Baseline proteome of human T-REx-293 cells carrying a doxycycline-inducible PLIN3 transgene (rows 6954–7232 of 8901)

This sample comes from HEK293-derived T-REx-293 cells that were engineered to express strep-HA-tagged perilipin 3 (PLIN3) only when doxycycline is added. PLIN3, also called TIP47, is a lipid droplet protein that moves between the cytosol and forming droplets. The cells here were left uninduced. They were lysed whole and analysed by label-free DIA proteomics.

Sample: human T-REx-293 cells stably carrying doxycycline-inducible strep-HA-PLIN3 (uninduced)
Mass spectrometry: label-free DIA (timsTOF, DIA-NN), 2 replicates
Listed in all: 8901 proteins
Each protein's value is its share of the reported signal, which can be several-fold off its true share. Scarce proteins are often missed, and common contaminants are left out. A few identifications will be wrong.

PLD1: 12 ppm; ARMCX2: 12 ppm; MSL3: 12 ppm; FHIP2A: 12 ppm; GRAMD2B: 12 ppm; PGAP4: 12 ppm; COMMD5: 12 ppm; MFSD6: 12 ppm; ARMC9: 12 ppm; NIN: 12 ppm; PHC3: 12 ppm; SAC3D1: 12 ppm; TUBE1: 12 ppm; HOXC9: 12 ppm; E2F6: 12 ppm; FBXL12: 12 ppm; RPS6KA4: 12 ppm; EEPD1: 12 ppm; TTL: 12 ppm; DENND4B: 12 ppm; ACP6: 12 ppm.
SLC4A4: 12 ppm; YAE1: 12 ppm; ENO3: 12 ppm; ZFYVE21: 12 ppm; PHLDB2: 12 ppm; ZNF260: 12 ppm; TLK1: 12 ppm; CISD3: 12 ppm; EFR3A: 12 ppm; TMT1B: 12 ppm; SOX2: 12 ppm; KRT7: 12 ppm, detected in 1 of 2; PPP2R3C: 12 ppm; CRAMP1: 12 ppm; TMEM164: 12 ppm; OSBP2: 12 ppm; SIPA1L2: 12 ppm; CRTC3: 12 ppm; NTAN1: 12 ppm; PASK: 12 ppm; CCDC28A: 12 ppm.
UST: 12 ppm; ZNF485: 12 ppm; FAM171A2: 12 ppm; ZUP1: 12 ppm; JARID2: 12 ppm; WNK2: 12 ppm; TMEM135: 12 ppm; SFMBT2: 12 ppm; ASH1L: 12 ppm; STK25: 12 ppm; MLX: 12 ppm; TBCEL: 12 ppm; CPLX1: 12 ppm; DECR2: 12 ppm; SLC15A4: 12 ppm; PNMA1: 12 ppm; VEZF1: 12 ppm; ATG12: 12 ppm; CHCHD2: 12 ppm; MYOF: 12 ppm; BIRC2: 12 ppm.
LARP1B: 12 ppm; PGBD5: 12 ppm; CYP2J2: 12 ppm; CRELD1: 12 ppm; SLC37A3: 12 ppm; C1orf21: 12 ppm; NIPA1: 12 ppm; KLHDC2: 12 ppm; EME1: 12 ppm; BOLA1: 12 ppm; ZSWIM7: 12 ppm; MBLAC1: 12 ppm; FKBPL: 12 ppm; MAP1A: 12 ppm; DVL3: 12 ppm; ZDBF2: 12 ppm; MFHAS1: 12 ppm; RBMS2: 12 ppm; PATZ1: 12 ppm; CRMP1: 12 ppm; UBL7: 12 ppm.
PCTP: 12 ppm; SH3BP5: 12 ppm; GNB2: 12 ppm; NEK3: 12 ppm; KDM4A: 12 ppm; DPP8: 12 ppm; GFOD1: 12 ppm; EXO1: 12 ppm; AREL1: 12 ppm; LGALSL: 12 ppm; LYSMD1: 12 ppm; IQSEC1: 12 ppm; BBS7: 12 ppm; NDUFAF6: 12 ppm; HSPA12B: 12 ppm; PEX26: 12 ppm; POT1: 12 ppm; HIC2: 12 ppm; RNASEL: 12 ppm; WDR24: 12 ppm; ZNF850: 12 ppm.
CHM: 11 ppm; CPEB4: 11 ppm; PHLDB1: 11 ppm; PEX12: 11 ppm; EEF1AKMT2: 11 ppm; BOD1: 11 ppm; CUEDC1: 11 ppm; REXO1: 11 ppm; NEK1: 11 ppm; STK33: 11 ppm; SLC5A3: 11 ppm; GSKIP: 11 ppm; ZNF184: 11 ppm; ZNF518A: 11 ppm; ABHD13: 11 ppm; DIS3L: 11 ppm; PABIR1: 11 ppm; NFE2L1: 11 ppm; GRIP1: 11 ppm; PPP1R35: 11 ppm; RTKN2: 11 ppm.
SLX4: 11 ppm; SLC38A10: 11 ppm; DCAF10: 11 ppm; AKAP10: 11 ppm; SNX29: 11 ppm; SMUG1: 11 ppm; CNOT6: 11 ppm; CNNM1: 11 ppm; METTL26: 11 ppm; SLC43A2: 11 ppm; POMT1: 11 ppm; GPN2: 11 ppm; ETV3: 11 ppm; RUNDC1: 11 ppm; C18orf32: 11 ppm; GPX7: 11 ppm; TMEM120A: 11 ppm; TMUB2: 11 ppm; TSC22D1: 11 ppm; DEPDC1: 11 ppm; SALL1: 11 ppm.
AMACR: 11 ppm; AP4M1: 11 ppm; NCKAP5: 11 ppm; TUB: 11 ppm; ATP5PF: 11 ppm; TMOD1: 11 ppm; ASMTL: 11 ppm; ORAI1: 11 ppm; UNC13B: 11 ppm; UBE3D: 11 ppm; RFX7: 11 ppm; MTIF3: 11 ppm; MSL2: 11 ppm; PKLR: 11 ppm; ZNF770: 11 ppm; MAP3K15/MAP3K5: 11 ppm; EEF2K: 11 ppm; GPANK1: 11 ppm; CERS5: 11 ppm; DYRK2: 11 ppm; SNX7: 11 ppm.
OGFRL1: 11 ppm; DNAAF2: 11 ppm; ANTXR1: 11 ppm; ZEB1: 11 ppm; RAPGEF2: 11 ppm; GLRX: 11 ppm; FBXO44: 11 ppm; FAAP100: 11 ppm; RECQL4: 11 ppm; F8A1: 11 ppm; RABL2A/RABL2B: 11 ppm; DAB2IP: 11 ppm; FCHSD1: 11 ppm; ADARB1: 11 ppm; RRAS: 11 ppm; SYTL5: 11 ppm; FEZ2: 11 ppm; LARP6: 11 ppm; ARID4A: 11 ppm; PIMREG: 11 ppm; KIAA0753: 11 ppm.
R3HCC1L: 11 ppm; AIG1: 11 ppm; PPP1R3E: 11 ppm; SLC25A51: 11 ppm; KLC3: 11 ppm; CCNE1: 11 ppm; AMPH: 11 ppm; IFT20: 11 ppm; PLEKHM2: 11 ppm; TM7SF2: 11 ppm; GNA12: 11 ppm; TMEM132E: 11 ppm; SIK2: 11 ppm; RALGPS2: 11 ppm; KBTBD2: 11 ppm; MEX3D: 11 ppm; COBLL1: 11 ppm; TSKU: 11 ppm; PARP14: 11 ppm; CRACD: 11 ppm; AMOT: 11 ppm.
MFSD9: 11 ppm; SH3BGR: 11 ppm; ATP11A: 11 ppm; AGAP1: 11 ppm; SPINDOC: 11 ppm; ZMYM5: 11 ppm; EIF4EBP2: 11 ppm; MARF1: 11 ppm; ASAP1: 11 ppm; SH3GL3: 11 ppm; PTCD2: 11 ppm; PHLPP2: 11 ppm; PECR: 11 ppm; EVI5: 11 ppm; SPTB: 11 ppm; ING3: 11 ppm; GALC: 11 ppm; PYGO2: 11 ppm; TBC1D25: 11 ppm; LIMCH1: 11 ppm; PHYH: 11 ppm.
CCNQ: 11 ppm; ATP7B: 11 ppm; GATAD1: 11 ppm; MUS81: 11 ppm; FANCL: 11 ppm; CLEC16A: 11 ppm; SLC39A11: 11 ppm; PDE3B: 11 ppm; PTK2B: 11 ppm, detected in 1 of 2; TUBD1: 11 ppm; EML3: 11 ppm; H1-6: 11 ppm; THBS1: 11 ppm; KIF18A: 11 ppm; HYCC2: 11 ppm; MYO5B: 11 ppm; ATXN7: 11 ppm; ZMAT5: 11 ppm; REV3L: 11 ppm; SMIM20: 11 ppm; GLRX2: 11 ppm.
FAM53C: 11 ppm; MED13L: 11 ppm; PARP9: 11 ppm; ING2: 11 ppm; TRIM36: 11 ppm; MAST2: 11 ppm; FOXP1: 11 ppm; CHST3: 11 ppm; NEK4: 11 ppm; ZRANB1: 11 ppm; NFATC3: 11 ppm; LZTS2: 11 ppm; RWDD2B: 11 ppm; GTF2A1: 11 ppm; CTBS: 11 ppm; PRKD3: 11 ppm; RWDD2A: 11 ppm; HMG20B: 11 ppm; CHST11: 11 ppm; FUT11: 11 ppm; GCH1: 11 ppm.
ZNF668: 11 ppm; RAB39B: 11 ppm; CHD6: 11 ppm; TMEM208: 11 ppm; SLC29A2: 11 ppm; ITGA3: 11 ppm.